## FAHFA 16:0_18:2

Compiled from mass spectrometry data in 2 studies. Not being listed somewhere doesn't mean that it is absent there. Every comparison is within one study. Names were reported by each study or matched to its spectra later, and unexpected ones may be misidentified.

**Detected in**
- blood plasma (Homo sapiens); 1 study
- adrenal gland (Mus musculus); 1 study
- brown adipose tissue (Mus musculus); 1 study